# Compounds identified in the alkaloid fraction of red vein Mitragyna speciosa (kratom) leaf extract

Leaves of red vein Mitragyna speciosa (kratom) collected in Kedah, Malaysia, were extracted with methanol. An alkaloid-enriched fraction prepared from the crude extract was analysed by liquid chromatography with tandem mass spectrometry in positive ion mode. Kratom leaves are known for monoterpenoid indole alkaloids, chiefly mitragynine, which act on opioid receptors.

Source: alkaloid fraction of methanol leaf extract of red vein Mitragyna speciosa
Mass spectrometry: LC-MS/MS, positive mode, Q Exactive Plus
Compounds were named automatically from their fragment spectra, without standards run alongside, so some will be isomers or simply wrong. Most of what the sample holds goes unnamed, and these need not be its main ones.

7-Hydroxymitragynine
Isorhynchophylline
Loliolide
Mitragynine
Mitraphylline

Most of the identified compounds are monoterpenoid indole or oxindole alkaloids: mitragynine and its oxidised derivative 7-hydroxymitragynine, alongside the oxindoles mitraphylline and isorhynchophylline. Loliolide is a carotenoid-derived lactone common in leaf tissue rather than an alkaloid, so it is likely carried over into the fraction. Many kratom alkaloids are stereoisomers with near-identical fragment spectra, so some names may stand for a closely related diastereomer.